Proteome of membrane fractions from human PC3 prostate cancer cells (1 to 326 of 4576)

PC3 is a human prostate cancer cell line from a bone metastasis; it is androgen-independent and highly migratory. The cells were grown for 72 hours with either the selective migration inhibitor KBU2046 or its vehicle, DMSO. Membrane proteins were then separated from soluble cytosolic proteins with a detergent-based extraction kit and quantified with isobaric tandem mass tags. This page combines both treatments to describe what the membrane fraction contains.

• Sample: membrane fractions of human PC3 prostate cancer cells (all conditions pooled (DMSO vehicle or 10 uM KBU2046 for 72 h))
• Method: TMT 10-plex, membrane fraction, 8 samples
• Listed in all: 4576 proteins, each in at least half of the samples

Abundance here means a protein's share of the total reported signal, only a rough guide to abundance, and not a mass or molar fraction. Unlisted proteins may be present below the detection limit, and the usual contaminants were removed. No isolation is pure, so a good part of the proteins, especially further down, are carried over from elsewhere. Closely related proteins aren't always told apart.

Symbol,Name,Share (%)
AHNAK,Neuroblast differentiation-associated protein AHNAK,1.2
PLEC,Plectin,0.9
VIM,Vimentin,0.84
HSPD1,"60 kDa heat shock protein, mitochondrial",0.73
HSP90B1,Endoplasmin,0.71
HSPA9,"Stress-70 protein, mitochondrial",0.44
ANXA2,Annexin A2,0.42
CALR,Calreticulin,0.41
LRPPRC,"Leucine-rich PPR motif-containing protein, mitochondrial",0.4
HSPA5,Endoplasmic reticulum chaperone BiP,0.39
PDIA3,Protein disulfide-isomerase A3,0.37
SPTAN1,"Spectrin alpha chain, non-erythrocytic 1",0.37
ATP5F1A,"ATP synthase F(1) complex subunit alpha, mitochondrial",0.33
GOLGB1,Golgin subfamily B member 1,0.33
ACTB,"Actin, cytoplasmic 1",0.31
MYOF,Myoferlin,0.31
DYNC1H1,Cytoplasmic dynein 1 heavy chain 1,0.31
KTN1,Kinectin,0.31
P4HB,Protein disulfide-isomerase,0.29
MYH9,Myosin-9,0.28
SPTBN1,"Spectrin beta chain, non-erythrocytic 1",0.26
ITGB1,Integrin beta-1,0.25
NCL,Nucleolin,0.25
ATP5F1B,"ATP synthase F(1) complex subunit beta, mitochondrial",0.25
NES,Nestin,0.25
HSPA8,Heat shock cognate 71 kDa protein,0.25
HK1,Hexokinase-1,0.24
NPM1,Nucleophosmin,0.23
TPR,Nucleoprotein TPR,0.23
ATP2A2,Sarcoplasmic/endoplasmic reticulum calcium ATPase 2,0.23
FH,"Fumarate hydratase, mitochondrial",0.23
CLTC,Clathrin heavy chain 1,0.22
GOLGA4,Golgin subfamily A member 4,0.22
PRKDC,DNA-dependent protein kinase catalytic subunit,0.22
HADHA,"Trifunctional enzyme subunit alpha, mitochondrial",0.22
CANX,Calnexin,0.22
CALU,Calumenin,0.21
PRKCSH,Glucosidase 2 subunit beta,0.21
OPA1,"Dynamin-like GTPase OPA1, mitochondrial",0.21
RANBP2,E3 SUMO-protein ligase RanBP2,0.21
ACTN1,Alpha-actinin-1,0.2
HYOU1,Hypoxia up-regulated protein 1,0.2
CKAP4,Cytoskeleton-associated protein 4,0.2
PDIA4,Protein disulfide-isomerase A4,0.19
KRT7,"Keratin, type II cytoskeletal 7",0.19
RPN1,Dolichyl-diphosphooligosaccharide--protein glycosyltransferase subunit 1,0.19
EEF1A1,Elongation factor 1-alpha 1,0.19
MACF1,"Microtubule-actin cross-linking factor 1, isoforms 1/2/3/4/5",0.18
UTRN,Utrophin,0.18
GOT2,"Aspartate aminotransferase, mitochondrial",0.18
MSN,Moesin,0.17
SND1,Staphylococcal nuclease domain-containing protein 1,0.17
RRBP1,Ribosome-binding protein 1,0.16
IARS2,"Isoleucine--tRNA ligase, mitochondrial",0.16
TFRC,Transferrin receptor protein 1,0.16
MDH2,"Malate dehydrogenase, mitochondrial",0.16
KRT19,"Keratin, type I cytoskeletal 19",0.16
HDLBP,Vigilin,0.16
TUFM,"Elongation factor Tu, mitochondrial",0.16
UGGT1,UDP-glucose:glycoprotein glucosyltransferase 1,0.15
HNRNPA2B1,Heterogeneous nuclear ribonucleoproteins A2/B1,0.15
OGDH,2-oxoglutarate dehydrogenase complex component E1,0.15
FLNA,Filamin-A,0.15
AHNAK2,Protein AHNAK2,0.15
PRPF8,Pre-mRNA-processing-splicing factor 8,0.15
GANAB,Neutral alpha-glucosidase AB,0.15
LMO7,LIM domain only protein 7,0.15
NSF,Vesicle-fusing ATPase,0.14
CS,"Citrate synthase, mitochondrial",0.14
LONP1,"Lon protease homolog, mitochondrial",0.14
SNRNP200,U5 small nuclear ribonucleoprotein 200 kDa helicase,0.14
VCP,Transitional endoplasmic reticulum ATPase,0.14
NUP205,Nuclear pore complex protein Nup205,0.14
AP2B1,AP-2 complex subunit beta,0.13
GCN1,Stalled ribosome sensor GCN1,0.13
TRAP1,"Heat shock protein 75 kDa, mitochondrial",0.13
RAB1B,Ras-related protein Rab-1B,0.13
LRRC59,Leucine-rich repeat-containing protein 59,0.13
DDX5,Probable ATP-dependent RNA helicase DDX5,0.13
GLS,"Glutaminase kidney isoform, mitochondrial",0.13
SLC25A5,ADP/ATP translocase 2,0.13
HSP90AA1,Heat shock protein HSP 90-alpha,0.13
AFG3L2,Mitochondrial inner membrane m-AAA protease component AFG3L2,0.13
PITRM1,"Presequence protease, mitochondrial",0.13
SHMT2,"Serine hydroxymethyltransferase, mitochondrial",0.12
EMC1,ER membrane protein complex subunit 1,0.12
SCP2,Sterol carrier protein 2,0.12
ITPR3,"Inositol 1,4,5-trisphosphate-gated calcium channel ITPR3",0.12
EPRS1,Bifunctional glutamate/proline--tRNA ligase,0.12
ESYT1,Extended synaptotagmin-1,0.12
AP2A1,AP-2 complex subunit alpha-1,0.12
FLNB,Filamin-B,0.12
VDAC1,Non-selective voltage-gated ion channel VDAC1,0.12
LETM1,Mitochondrial proton/calcium exchanger protein,0.12
PKM,Pyruvate kinase PKM,0.12
ACO2,"Aconitate hydratase, mitochondrial",0.12
ATP1A1,Sodium/potassium-transporting ATPase subunit alpha-1,0.12
ACTN4,Alpha-actinin-4,0.11
SERPINH1,Serpin H1,0.11
ACOX1,Peroxisomal acyl-coenzyme A oxidase 1,0.11
IMMT,MICOS complex subunit MIC60,0.11
TUBB,Tubulin beta chain,0.11
SYNCRIP,Heterogeneous nuclear ribonucleoprotein Q,0.11
RPN2,Dolichyl-diphosphooligosaccharide--protein glycosyltransferase subunit 2,0.11
ATP5PD,"ATP synthase peripheral stalk subunit d, mitochondrial",0.11
VCL,Vinculin,0.11
GFM1,"Elongation factor G, mitochondrial",0.11
VDAC2,Non-selective voltage-gated ion channel VDAC2,0.11
MTHFD1,"C-1-tetrahydrofolate synthase, cytoplasmic",0.11
C1QBP,"Complement component 1 Q subcomponent-binding protein, mitochondrial",0.11
GLUD1,"Glutamate dehydrogenase 1, mitochondrial",0.11
XRCC5,X-ray repair cross-complementing protein 5,0.11
TOMM70,Mitochondrial import receptor subunit TOM70,0.1
APMAP,Adipocyte plasma membrane-associated protein,0.1
HSD17B4,Peroxisomal multifunctional enzyme type 2,0.1
NUP155,Nuclear pore complex protein Nup155,0.1
EHD1,EH domain-containing protein 1,0.1
KRT8,"Keratin, type II cytoskeletal 8",0.1
P4HA1,Prolyl 4-hydroxylase subunit alpha-1,0.1
MIA3,Transport and Golgi organization protein 1 homolog,0.099
NUP93,Nuclear pore complex protein Nup93,0.099
ERO1A,ERO1-like protein alpha,0.099
LAP3,Cytosol aminopeptidase,0.098
KPNB1,Importin subunit beta-1,0.098
SCRIB,Protein scribble homolog,0.097
DHX30,ATP-dependent RNA helicase DHX30,0.097
ANXA6,Annexin A6,0.096
PPIB,Peptidyl-prolyl cis-trans isomerase B,0.096
SACM1L,Phosphatidylinositol-3-phosphatase SAC1,0.096
MAP4,Microtubule-associated protein 4,0.096
ATL3,Atlastin-3,0.095
EIF4G1,Eukaryotic translation initiation factor 4 gamma 1,0.095
RAB7A,Ras-related protein Rab-7a,0.094
ALDH18A1,Delta-1-pyrroline-5-carboxylate synthase,0.094
XPO1,Exportin-1,0.094
UFL1,E3 UFM1-protein ligase 1,0.094
PLOD1,"Procollagen-lysine,2-oxoglutarate 5-dioxygenase 1",0.094
KRT18,"Keratin, type I cytoskeletal 18",0.093
NUP133,Nuclear pore complex protein Nup133,0.093
DECR1,"2,4-dienoyl-CoA reductase [(3E)-enoyl-CoA-producing], mitochondrial",0.093
HADHB,"Trifunctional enzyme subunit beta, mitochondrial",0.092
ECHS1,"Enoyl-CoA hydratase, mitochondrial",0.092
IDH2,"Isocitrate dehydrogenase [NADP], mitochondrial",0.092
RTN4,Reticulon-4,0.092
ALDH7A1,Alpha-aminoadipic semialdehyde dehydrogenase,0.092
LMAN1,Protein ERGIC-53,0.092
BCAP31,B-cell receptor-associated protein 31,0.092
MRPS22,Small ribosomal subunit protein mS22,0.092
PHB1,Prohibitin 1,0.091
ATP5F1C,"ATP synthase F(1) complex subunit gamma, mitochondrial",0.091
GPD2,"Glycerol-3-phosphate dehydrogenase, mitochondrial",0.091
RAP1B,Ras-related protein Rap-1b,0.09
ITGA3,Integrin alpha-3,0.09
ACAT1,"Acetyl-CoA acetyltransferase, mitochondrial",0.09
PDIA6,Protein disulfide-isomerase A6,0.089
POR,NADPH--cytochrome P450 reductase,0.088
ASPH,Aspartyl/asparaginyl beta-hydroxylase,0.088
CFL1,Cofilin-1,0.088
PABPC1,Polyadenylate-binding protein 1,0.087
RPL4,Large ribosomal subunit protein uL4,0.087
ARF1,ADP-ribosylation factor 1,0.087
GALNT2,Polypeptide N-acetylgalactosaminyltransferase 2,0.087
SF3B1,Splicing factor 3B subunit 1,0.086
PNPT1,"Polyribonucleotide nucleotidyltransferase 1, mitochondrial",0.086
PHB2,Prohibitin-2,0.085
TLN1,Talin-1,0.085
TRIP11,Thyroid receptor-interacting protein 11,0.085
MTDH,Protein LYRIC,0.085
TXNDC5,Thioredoxin domain-containing protein 5,0.085
SDF4,45 kDa calcium-binding protein,0.084
PDHA1,"Pyruvate dehydrogenase E1 component subunit alpha, somatic form, mitochondrial",0.084
LDHA,L-lactate dehydrogenase A chain,0.084
VWA8,von Willebrand factor A domain-containing protein 8,0.083
EIF4A1,Eukaryotic initiation factor 4A-I,0.083
KHSRP,Far upstream element-binding protein 2,0.083
PRDX1,Peroxiredoxin-1,0.083
DHX9,ATP-dependent RNA helicase A,0.083
CCT3,T-complex protein 1 subunit gamma,0.082
MRPS27,Small ribosomal subunit protein mS27,0.081
PRPF6,Pre-mRNA-processing factor 6,0.081
XRCC6,X-ray repair cross-complementing protein 6,0.081
LGALS1,Galectin-1,0.081
HSPE1,"10 kDa heat shock protein, mitochondrial",0.081
HNRNPU,Heterogeneous nuclear ribonucleoprotein U,0.081
RPL23A,Large ribosomal subunit protein uL23,0.08
ANPEP,Aminopeptidase N,0.079
COPA,Coatomer subunit alpha,0.079
AIFM1,"Apoptosis-inducing factor 1, mitochondrial",0.079
PTGES2,Prostaglandin E synthase 2,0.079
CTSD,Cathepsin D,0.079
EPHA2,Ephrin type-A receptor 2,0.079
SLC3A2,Amino acid transporter heavy chain SLC3A2,0.078
CCT5,T-complex protein 1 subunit epsilon,0.078
RPLP0,Large ribosomal subunit protein uL10,0.078
NOMO3,BOS complex subunit NOMO3,0.078
NNT,"NAD(P) transhydrogenase, mitochondrial",0.078
EIF4G2,Eukaryotic translation initiation factor 4 gamma 2,0.078
NDUFS1,"NADH-ubiquinone oxidoreductase 75 kDa subunit, mitochondrial",0.078
TCOF1,Treacle protein,0.077
STAU1,Double-stranded RNA-binding protein Staufen homolog 1,0.077
ENO1,Alpha-enolase,0.077
TIMM44,Mitochondrial import inner membrane translocase subunit TIM44,0.077
HNRNPK,Heterogeneous nuclear ribonucleoprotein K,0.076
HMOX2,Heme oxygenase 2,0.076
ERP29,Endoplasmic reticulum resident protein 29,0.076
PON2,Serum paraoxonase/arylesterase 2,0.076
CYCS,Cytochrome c,0.076
CAT,Catalase,0.076
SRP54,Signal recognition particle subunit SRP54,0.076
OAT,"Ornithine aminotransferase, mitochondrial",0.076
FUT8,"Alpha-(1,6)-fucosyltransferase",0.075
DNAJC13,DnaJ homolog subfamily C member 13,0.075
MYO1B,Unconventional myosin-Ib,0.075
DLAT,"Dihydrolipoyllysine-residue acetyltransferase component of pyruvate dehydrogenase complex, mitochondrial",0.075
RPL3,Large ribosomal subunit protein uL3,0.075
HNRNPM,Heterogeneous nuclear ribonucleoprotein M,0.075
RPL17,Large ribosomal subunit protein uL22,0.074
SLC25A3,Solute carrier family 25 member 3,0.074
LMNA,Prelamin-A/C,0.074
EEF2,Elongation factor 2,0.073
PLOD2,"Procollagen-lysine,2-oxoglutarate 5-dioxygenase 2",0.073
SEC24C,Protein transport protein Sec24C,0.073
DLD,"Dihydrolipoyl dehydrogenase, mitochondrial",0.073
NUCB2,Nucleobindin-2,0.072
CYB5R3,NADH-cytochrome b5 reductase 3,0.072
CNP,"2',3'-cyclic-nucleotide 3'-phosphodiesterase",0.072
NUCB1,Nucleobindin-1,0.072
CKAP5,Cytoskeleton-associated protein 5,0.072
NUP210,Nuclear pore membrane glycoprotein 210,0.072
ATP5PO,"ATP synthase peripheral stalk subunit OSCP, mitochondrial",0.072
COPB1,Coatomer subunit beta,0.071
DDB1,DNA damage-binding protein 1,0.071
VAPA,Vesicle-associated membrane protein-associated protein A,0.071
DDX3X,ATP-dependent RNA helicase DDX3X,0.071
CCT7,T-complex protein 1 subunit eta,0.07
FARSB,Phenylalanine--tRNA ligase beta subunit,0.07
DDX21,Nucleolar RNA helicase 2,0.07
NUP160,Nuclear pore complex protein Nup160,0.07
RPS3,Small ribosomal subunit protein uS3,0.07
SUCLG2,"Succinate--CoA ligase [GDP-forming] subunit beta, mitochondrial",0.07
CDC5L,Cell division cycle 5-like protein,0.069
PARP1,Poly [ADP-ribose] polymerase 1,0.069
TMX1,Thioredoxin-related transmembrane protein 1,0.069
TFAM,"Transcription factor A, mitochondrial",0.069
PDHB,"Pyruvate dehydrogenase E1 component subunit beta, mitochondrial",0.069
ILF3,Interleukin enhancer-binding factor 3,0.068
YWHAZ,14-3-3 protein zeta/delta,0.068
ALCAM,CD166 antigen,0.068
NCEH1,Neutral cholesterol ester hydrolase 1,0.068
CTNND1,Catenin delta-1,0.068
FLNC,Filamin-C,0.068
MYO1C,Unconventional myosin-Ic,0.068
ACADVL,"Very long-chain specific acyl-CoA dehydrogenase, mitochondrial",0.068
AP1B1,AP-1 complex subunit beta-1,0.067
RPLP2,Large ribosomal subunit protein P2,0.067
DDOST,Dolichyl-diphosphooligosaccharide--protein glycosyltransferase 48 kDa subunit,0.067
IPO5,Importin-5,0.067
PRPF3,U4/U6 small nuclear ribonucleoprotein Prp3,0.067
TCP1,T-complex protein 1 subunit alpha,0.067
RAB10,Ras-related protein Rab-10,0.066
NBAS,NBAS subunit of NRZ tethering complex,0.066
RPSA,Small ribosomal subunit protein uS2,0.066
RACK1,Small ribosomal subunit protein RACK1,0.066
CCT2,T-complex protein 1 subunit beta,0.066
RANGAP1,Ran GTPase-activating protein 1,0.065
NENF,Neudesin,0.065
HSP90AB1,Heat shock protein HSP 90-beta,0.065
SDHA,"Succinate dehydrogenase [ubiquinone] flavoprotein subunit, mitochondrial",0.065
TBRG4,FAST kinase domain-containing protein 4,0.065
UQCRC1,"Cytochrome b-c1 complex subunit 1, mitochondrial",0.065
SUCLA2,"Succinate--CoA ligase [ADP-forming] subunit beta, mitochondrial",0.064
AGPS,"Alkyldihydroxyacetonephosphate synthase, peroxisomal",0.064
NUMA1,Nuclear mitotic apparatus protein 1,0.064
FXR1,RNA-binding protein FXR1,0.064
EZR,Ezrin,0.064
CCT6A,T-complex protein 1 subunit zeta,0.064
ATP2B1,Plasma membrane calcium-transporting ATPase 1,0.064
IDH3B,"Isocitrate dehydrogenase [NAD] subunit beta, mitochondrial",0.064
SART1,U4/U6.U5 tri-snRNP-associated protein 1,0.064
NAT10,RNA cytidine acetyltransferase,0.063
ATAD3A,ATPase family AAA domain-containing protein 3A,0.063
CPS1,"Carbamoyl-phosphate synthase [ammonia], mitochondrial",0.063
MCM7,DNA replication licensing factor MCM7,0.063
ACOT9,"Acyl-coenzyme A thioesterase 9, mitochondrial",0.063
PNPLA6,Patatin-like phospholipase domain-containing protein 6,0.063
ITGA2,Integrin alpha-2,0.063
EGFR,Epidermal growth factor receptor,0.062
IQGAP1,Ras GTPase-activating-like protein IQGAP1,0.062
G3BP1,Ras GTPase-activating protein-binding protein 1,0.062
TRIM28,Transcription intermediary factor 1-beta,0.062
MLEC,Malectin,0.062
SEPTIN9,Septin-9,0.061
ABHD10,"Palmitoyl-protein thioesterase ABHD10, mitochondrial",0.061
EIF5B,Eukaryotic translation initiation factor 5B,0.061
PRPF40A,Pre-mRNA-processing factor 40 homolog A,0.061
GSTK1,Glutathione S-transferase kappa 1,0.061
EPB41L3,Band 4.1-like protein 3,0.061
CORO1C,Coronin-1C,0.06
ZNF185,Zinc finger protein 185,0.06
NUP98,Nuclear pore complex protein Nup98-Nup96,0.06
HSPA1B,Heat shock 70 kDa protein 1B,0.06
LARS2,"Leucine--tRNA ligase, mitochondrial",0.06
ETFA,"Electron transfer flavoprotein subunit alpha, mitochondrial",0.06
TXNDC12,Thioredoxin domain-containing protein 12,0.06
TACC1,Transforming acidic coiled-coil-containing protein 1,0.06
ATP5PB,"ATP synthase peripheral stalk subunit b, mitochondrial",0.059
RAB11B,Ras-related protein Rab-11B,0.059
DNAJC8,DnaJ homolog subfamily C member 8,0.059
CCDC47,PAT complex subunit CCDC47,0.059
CCT8,T-complex protein 1 subunit theta,0.059
EPB41L2,Band 4.1-like protein 2,0.059
PSMC1,26S proteasome regulatory subunit 4,0.059
DDX1,ATP-dependent RNA helicase DDX1,0.059
COL6A1,Collagen alpha-1(VI) chain,0.059
RAB12,Ras-related protein Rab-12,0.059
MCM2,DNA replication licensing factor MCM2,0.059
RPL5,Large ribosomal subunit protein uL18,0.059
HSPA4,Heat shock 70 kDa protein 4,0.059
CCT4,T-complex protein 1 subunit delta,0.058
RAB18,Ras-related protein Rab-18,0.058
NAPA,Alpha-soluble NSF attachment protein,0.058
ATP13A1,Endoplasmic reticulum transmembrane helix translocase,0.058
DDX23,Probable ATP-dependent RNA helicase DDX23,0.058
DNM2,Dynamin-2,0.058
MOGS,Mannosyl-oligosaccharide glucosidase,0.058
HSPA13,Heat shock 70 kDa protein 13,0.058

Values are each protein's percentage share of the total signal in the fraction, not absolute amounts. The extraction is not specific to the cell surface, so it also brings in other cellular membranes and abundant non-membrane proteins. ER chaperones and folding enzymes (HSP90B1, CALR, HSPA5, PDIA3, P4HB, CANX) and mitochondrial proteins (HSPD1, HSPA9, ATP synthase subunits, LRPPRC) rank alongside plasma-membrane and cortical proteins. Among the latter are AHNAK, plectin, spectrins, annexin A2, myoferlin and integrin beta-1. Cytoskeletal, nuclear and translation proteins such as actin, myosin-9, nucleolin, nucleophosmin and EEF1A1 also rank high, so the fraction is only a membrane-enriched sample. Vimentin and nestin rank high, which fits the mesenchymal character of PC3 cells.